## SGCE (Epsilon-sarcoglycan) in Homo sapiens

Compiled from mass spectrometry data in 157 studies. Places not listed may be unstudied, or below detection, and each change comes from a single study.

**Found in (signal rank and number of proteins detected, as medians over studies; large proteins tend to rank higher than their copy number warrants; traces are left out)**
  amniotic fluid; no. 410 of 1700 (2 studies, 340 to 480)
  thoracic aorta; no. 860 of 6800 (1 study)
  blastocyst; no. 1000 of 5800 (1 study)
  cerebrospinal fluid; no. 460 of 1000 (15 studies, middle half 380 to 510)
  subcutaneous adipose tissue; no. 980 of 3900 (3 studies, 850 to 1400)
  chorionic villi; no. 610 of 1500 (1 study)
  mesangial cells; no. 1400 of 6800 (1 study)
  right atrial appendage; no. 1100 of 3900 (1 study)
  iris; no. 980 of 2800 (1 study)
  left atrium; no. 1400 of 5300 (1 study)
  aortic valve; no. 1200 of 3800 (1 study)
  femoral artery; no. 1200 of 3600 (1 study)
  right atrium; no. 1500 of 5200 (2 studies, 1400 to 1600)
  interventricular septum; no. 1700 of 5400 (1 study)
  synovial membrane; no. 2000 of 7000 (1 study)
  left atrial appendage; no. 1200 of 2200 (1 study)
  dermal fibroblasts; no. 1900 of 5800 (7 studies, 1300 to 3100)
  visceral adipose tissue; no. 1400 of 2400 (2 studies, 1100 to 1700)
  urinary bladder; no. 2000 of 4600 (1 study)
  cultured adipocytes; no. 2400 of 6000 (1 study)
  gingival fibroblasts (Homo sapiens with Human alphaherpesvirus 1); no. 2300 of 5200 (1 study)
  left ventricle; no. 2300 of 5000 (5 studies, 1700 to 3000)
  pheochromocytoma cells; no. 1900 of 3600 (1 study)
  midbrain organoids; no. 2500 of 6300 (1 study)
  heart; no. 2200 of 4300 (2 studies, 1800 to 2500)
  skin fibroblasts; no. 2200 of 4500 (3 studies, 1200 to 3800)
  foreskin fibroblasts; no. 2800 of 7200 (1 study)
  colon submucosa/wall; no. 1900 of 3000 (1 study)
  myocardium; no. 1800 of 2800 (1 study)
  breast; no. 3000 of 7300 (1 study)
  carotid atherosclerotic plaque; no. 2300 of 4400 (1 study)
  skin; no. 2300 of 4200 (2 studies, 2000 to 2700)
  left ventricle myocardium; no. 2000 of 2800 (1 study)
  kidney; no. 3000 of 6400 (1 study)
  heart left ventricle; no. 3100 of 6800 (2 studies, 2500 to 3800)
  bile duct; no. 2800 of 4600 (1 study)
  mesenchymal stem cells; no. 3300 of 6300 (1 study)
  synovial fibroblasts; no. 3200 of 6000 (1 study)
  bone marrow mesenchymal stromal cells; no. 3000 of 4800 (2 studies, 2100 to 3800)
  CaOV3 cells; no. 3000 of 5000 (1 study)
  LM2 cells; no. 3800 of 7400 (1 study)
  myotubes; no. 3100 of 4800 (1 study)
  HFFF2 cells; no. 3600 of 6700 (1 study)
  ovarian tumor; no. 4500 of 8900 (1 study)
  lung tumor; no. 4000 of 6600 (2 studies, 3400 to 4500)
  Huh7 cells; no. 5100 of 10000 (2 studies, 3800 to 6400)
  pancreatic tumor; no. 4600 of 8200 (2 studies, 3600 to 5500)
  HFF-1 cells; no. 4300 of 7200 (2 studies, 3400 to 5200)
  Flp-In T-REx 293 cells; no. 4600 of 8300 (1 study)
  COR-L24 cells; no. 4700 of 8500 (1 study)
  Ewing sarcoma cells; no. 4500 of 7300 (1 study)
  SK-MEL-28 cells; no. 5400 of 11000 (1 study)
  HT-1080 cells; no. 5100 of 8900 (1 study)
  brain; no. 4300 of 6300 (1 study)
  jejunal mucosa; no. 4300 of 6400 (1 study)
  HAP1 cells; no. 4600 of 7100 (3 studies, 4400 to 4800)
  MDA-MB-231 cells; no. 5200 of 9400 (1 study)
  proximal tubular epithelial cells; no. 4400 of 6400 (1 study)
  transplanted colon organoids; no. 4500 of 6700 (1 study)
  HEK293 cells; no. 5300 of 8900 (3 studies, 4600 to 7000)
  retinal pigment epithelium; no. 4700 of 7100 (1 study)
  EBC-1 cells; no. 4700 of 7100 (1 study)
  liver; no. 4700 of 7000 (3 studies, 2900 to 5100)
  colorectal tumor; no. 5600 of 10000 (1 study)
  MEL202 R625G-DEG cells; no. 5100 of 7900 (1 study)
  fibroblasts; no. 4800 of 7000 (4 studies, 1200 to 5200)
  fibroblasts (Homo sapiens with Human betaherpesvirus 5); no. 4800 of 6900 (1 study)
  fibroblasts (Homo sapiens with Murine respirovirus); no. 5000 of 7300 (1 study)
  ARPE-19 cells; no. 5400 of 8300 (1 study)
  head and neck squamous cell carcinoma tumor; no. 5700 of 9200 (1 study)
  prefrontal cortex; no. 5500 of 8500 (1 study)
  melanoma cells; no. 5100 of 7400 (1 study)
  HFFF-TERT fibroblasts (Homo sapiens with human cytomegalovirus); no. 5100 of 7300 (1 study)
  TT cells; no. 5500 of 8100 (1 study)
  U2OS cells; no. 5900 of 8700 (1 study)
  1321N1 cells; no. 6800 of 11000 (1 study)

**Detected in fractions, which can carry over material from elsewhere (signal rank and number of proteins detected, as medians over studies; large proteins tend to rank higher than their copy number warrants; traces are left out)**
  HEK293T cells, extracellular vesicles; no. 490 of 2500 (1 study)
  lung, extracellular vesicles; no. 500 of 1800 (1 study)
  MDA-MB-231 cells, culture medium; no. 880 of 3000 (1 study)

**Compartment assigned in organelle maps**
  plasma membrane; SGBS adipocytes, SGBS preadipocytes

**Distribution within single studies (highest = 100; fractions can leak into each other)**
  prostate cancer cell lines 100, central nervous system cancer cell lines 90, soft tissue cancer cell lines 76, skin cancer cell lines 64, down to haematopoietic and lymphoid cancer cell lines 9
  BT-549 cells 100, HCC1569 cells 64, SK-BR-3 cells 40, HCC1954 cells 38, down to HCC1187 cells 23
  MDA-MB-157 cells 100, CAL-51 cells 92, HCC38 cells 75, BT-20 cells 66, down to MCF7 cells 36
  BT-549 cells 100, HCC2157 cells 79, HCC1937 cells 60, HCC1599 cells 59, down to MDA-MB-468 cells 45
  left atrium 100, right atrium 99, left ventricle 31
  foreskin fibroblasts 100, induced pluripotent stem cells 15, embryoid bodies 14
  CCRF-SB cells 100, COG-LL-356h cells 99, SEM cells 85, REH cells 67, down to Kasumi-2 cells 12
  adipocytes 100, white adipose tissue 89, stromal vascular fraction 29
  NCI-H1975 cells culture medium 100, NCI-H1437 cells culture medium 71, NCI-H23 cells culture medium 21
  fractions of MDA-MB-231 cells: blebbisomes 100, small extracellular vesicles 50, motile vesicles 48, large extracellular vesicles 39

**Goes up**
  human bone marrow-derived mesenchymal stromal cells expanded in culture | adipogenic differentiation (14 days) vs undifferentiated | 2.2x (n=5)
  primary human coronary artery endothelial cells cultured for 7 days | 1% O2 vs 20% O2 for 7 days | quantified only in 1% O2 (n=5)
  human Hap1 cells | chloroquine vs untreated | 7.8x (n=2)
  human Hap1 cells | chloroquine vs untreated, both DDI2 knockout | 7.7x (n=2)
  left ventricular heart tissue of humans | Barth syndrome vs non-failing donors | 1.9x (n=13)
  human HEK293T cells | chronic heat stress 39 °C for 4 days vs 37 °C, Hsp90β knockout | 2.3x (n=3)
  human Huh7 hepatoma cells | 10 mM FAC vs untreated | 2.6x (n=4)
  human Huh7 hepatoma cells | 1 mM FAC with copper vs untreated | 1.6x (n=4)
  human Huh7 hepatoma cells | 10 mM FAC with copper vs untreated | 2.2x (n=4)
  human Ff-I01 iPSCs differentiated into hepatocyte-like cells in 2D culture | day 7 of differentiation vs day 0 iPSCs | 1.7x (n=3)
  human Ff-I01 iPSCs differentiated into hepatocyte-like cells in 2D culture | day 9 of differentiation vs day 0 iPSCs | 1.8x (n=3)
  human Ff-I01 iPSCs differentiated into hepatocyte-like cells in 2D culture | day 11 of differentiation vs day 0 iPSCs | 1.9x (n=3)
  human Ff-I01 iPSCs differentiated into hepatocyte-like cells in 2D culture | day 13 of differentiation vs day 0 iPSCs | 4.4x (n=3)
  human Ff-I01 iPSCs differentiated into hepatocyte-like cells in 2D culture | day 17 of differentiation vs day 0 iPSCs | 2.5x (n=2)
  human K029A melanoma cells | pitavastatin (24 h) vs DMSO, in BRAF-inhibitor resistant cells | 1.9x (n=3)
  human LX2 hepatic stellate cells | A-83-01 vs no inhibitor, both with TGFb | 1.7x (n=3)
  human OCI-Ly18 diffuse large B cell lymphoma cells | EZH2 inhibitor vs DMSO | 1.7x (n=4)
  human OCI-Ly8 diffuse large B cell lymphoma cells | EZH2 inhibitor vs DMSO | 2.1x (n=4)
  human OCI-Ly8 diffuse large B cell lymphoma cells | DOT1L inhibitor plus EZH2 inhibitor vs DMSO | 3.7x (n=4)
  human TOV-112D ovarian cancer cells treated with transfection reagent | tRNALeu(TAA) transfection vs no tRNA, both with 100 nM camptothecin | 1.7x (n=3)
  small extracellular vesicles from human triple-negative breast cancer cells | chloroquine vs untreated | 2.2x (n=3)

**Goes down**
  human A549 cells | influenza A virus infection (18 h) vs mock | quantified only in mock (n=3)
  adrenal gland tissue from children | adrenocortical tumour vs normal adrenal tissue | 2.7x (n=32)
  albumin-depleted amniotic fluid from pregnant women | about 31-33 weeks vs about 20 weeks of gestation | 2.1x (n=7)
  albumin-depleted amniotic fluid from pregnant women | about 31-33 weeks vs about 26 weeks of gestation | 1.7x (n=7)
  amniotic fluid supernatant from human fetal pregnancies | myelomeningocele vs healthy fetuses | 1.5x (n=18)
  surgically resected breast tissue from patients with triple-negative breast cancer | triple-negative breast tumor vs matched adjacent non-tumor tissue | 2.2x (n=9)
  human Calu-3 cells | SARS-CoV-2 infection (24 h) vs mock | 1.4x (n=3)
  cerebrospinal fluid from human patients | subarachnoid hemorrhage vs control | 1.3x (n=4)
  normal human dermal fibroblasts cultured in vitro | conversion into adipocyte-like cells vs non-converted fibroblasts | 2.3x (n=6)
  adipocytes differentiated in culture from stromal vascular fraction cells of human subcutaneous adipose tissue | rosiglitazone vs solvent control | 1.7x (n=7)
  human DU145 prostate cancer cells | menadione vs untreated | 2x (n=4)
  human HEK293 wild-type cells | hypoxia (1% O2, 1 week) vs normoxia (21% O2) | 1.5x (n=3)
  human HFF-1 foreskin fibroblasts | HCMV infection (48 h) vs mock, in wild-type cells | 1.8x (n=4)
  human HFF-1 foreskin fibroblasts | HCMV infection (72 h) vs mock, in wild-type cells | 2.4x (n=4)
  human HFF-1 foreskin fibroblasts | HCMV infection (48 h) vs mock, in ZAP knockout cells | 1.7x (n=4)
  human HFF-1 foreskin fibroblasts | HCMV infection (72 h) vs mock, in ZAP knockout cells | 2.4x (n=4)
  human HMC3 microglial cells | narciclasine (24 h) vs DMSO | 2.5x (n=3)
  human Huh7 hepatoma cells | MERS-CoV infection (24 h) vs mock | 2.8x (n=3)
  proliferative early-passage human IMR90 lung fibroblasts | hydrogen peroxide (2 h, lysed 24 h later) vs untreated | 1.7x (n=3)
  H9 human embryonic stem cells differentiating into induced neurons by NGN2 induction | day 4 vs day 0 of neuronal differentiation | 1.4x (n=2)
  H9 human embryonic stem cells differentiating into induced neurons by NGN2 induction | day 6 vs day 0 of neuronal differentiation | 1.5x (n=2)
  H9 human embryonic stem cells differentiating into induced neurons by NGN2 induction | day 8 vs day 0 of neuronal differentiation | 1.7x (n=2)
  H9 human embryonic stem cells differentiating into induced neurons by NGN2 induction | day 10 vs day 0 of neuronal differentiation | 1.5x (n=2)
  H9 human embryonic stem cells differentiating into induced neurons by NGN2 induction | day 12 vs day 0 of neuronal differentiation | 1.4x (n=2)
  human induced pluripotent stem cells 201B7 vs human dermal fibroblasts HDF1388 in culture | iPSC 201B7 vs parental dermal fibroblasts | 18x (n=3)
  infrarenal abdominal aorta tissue from human adults | aneurysm tissue without thrombus vs control aorta | 4.3x (n=5)
  human K029A melanoma cells | pitavastatin plus GGPP vs pitavastatin alone, in BRAF-inhibitor resistant cells | 1.9x (n=3)
  left ventricular myocardial tissue of human adults | aortic valve stenosis vs mitral valve regurgitation | 1.7x (n=17)
  fresh-frozen tumour tissue from patients with liver or bile duct cancers | hepatocellular carcinoma vs intrahepatic cholangiocarcinoma on normal liver | 6.8x (n=6)
  lung tissue of non-small cell lung cancer patients | lung tumor vs normal tumor-adjacent tissue | 1.8x (n=25)
  early-stage non-small cell lung cancer tumours | large cell carcinoma vs adenocarcinoma | 1.4x (n=22)
  serum-free culture medium of human MDA-MB-231 breast cancer cells | palbociclib (7 days) vs DMSO | 1.9x (n=3)
  human RD embryonal rhabdomyosarcoma cells | STAU1 knockdown vs control | 2x (n=3)
  human induced pluripotent stem cell-derived retinal pigment epithelium monolayers | 12 h after enzymatic dissociation vs undissociated monolayer | 2.3x (n=3)
  human induced pluripotent stem cell-derived retinal pigment epithelium monolayers | 48 h after enzymatic dissociation vs undissociated monolayer | 2.5x (n=3)
  in vitro differentiated human SGBS adipocytes | 10 µM TBBPA vs DMSO (4 days) | 2x (n=4)
  in vitro differentiated human SGBS adipocytes | 10 µM TBBPS vs DMSO (4 days) | 1.6x (n=4)
  in vitro differentiated human SGBS adipocytes | rosiglitazone vs DMSO (8 days) | 1.9x (n=3)
  in vitro differentiated human SGBS adipocytes | 10 µM TBBPA vs DMSO (8 days) | 1.5x (n=4); this study has 2 more such comparisons
  full-thickness skin biopsies from leg wounds of healthy older adults | 7 days after wounding vs 1 day after wounding | 1.8x (n=14)

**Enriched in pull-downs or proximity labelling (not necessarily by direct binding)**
  anti-HA pull-downs from human A549 cells expressing HA-tagged viral proteins | HA-SARS-CoV-2 ORF3 pull-down vs control pull-down | quantified only in SARS2 ORF3 (n=4)
  anti-HA pull-downs from human A549 cells expressing HA-tagged viral proteins | HA-SARS-CoV ORF3a pull-down vs control pull-down | quantified only in SARS ORF3a (n=4)
  streptavidin pull-downs of biotinylated proteins from CD9-knockout human A549 lung epithelial cells | CD9-TurboID vs cytosolic TurboID, 30 min biotin | quantified only in CD9 uninfected 30 min (n=3)
  streptavidin pull-downs of biotinylated proteins from CD9-knockout human A549 lung epithelial cells | CD9-TurboID vs cytosolic TurboID, 60 min biotin | quantified only in CD9 uninfected 60 min (n=3)
  streptavidin pull-downs of biotinylated proteins from CD9-knockout human A549 lung epithelial cells | CD9-TurboID vs cytosolic TurboID, 240 min biotin | quantified only in CD9 uninfected 240 min (n=3)
  streptavidin pull-downs of surface proximity-biotinylated proteins from human BLM melanoma cells | anti-PD-L1 proximity biotinylation pull-down vs IgG1 isotype control | 3.5x (n=3)
  streptavidin pull-downs from ER membrane fractions of human HEK293T cells treated with oleic acid | TurboID-TMEM120A vs TurboID-NES | 17x (n=3)
  anti-FLAG pull-downs from human Huh7 cells expressing FLAG-tagged dengue virus envelope protein | wild-type envelope pull-down vs control pull-down | quantified only in Huh7 WT E (n=3)
  anti-FLAG pull-downs from human Huh7 cells expressing FLAG-tagged dengue virus envelope protein | E273T envelope pull-down vs control pull-down | quantified only in Huh7 E273T (n=3)

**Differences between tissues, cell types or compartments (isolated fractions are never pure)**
  Homo sapiens A549 cells | late vs early endosomes, infected without amphotericin B | 1.6x lower (n=3)
  Homo sapiens | primary adipocytes vs stromal vascular fraction | 3.4x higher (n=7)
  cortical brain tissue of healthy adult humans | isolated cerebral vessels vs bulk cortical tissue | 3.2x higher (n=4)
  Homo sapiens | fibroblasts vs iPSCs | 6.7x higher (n=3)
  human heart tissue biopsies from patients undergoing mitral valve surgery | left atrium vs left ventricle | 3.3x higher (n=3)
  Homo sapiens | fibroblast-like synoviocytes vs mesenchymal stromal cells | 1.7x higher (n=5)
  Homo sapiens | whole adipose tissue vs stromal vascular fraction | 3x higher (n=7)

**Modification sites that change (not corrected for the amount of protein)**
  K366 ubiquitylation (GlyGly on lysine) (O43556): left atrial appendage tissue of patients undergoing cardiac valve surgery | atrial fibrillation vs sinus rhythm | 1.5x higher (n=3)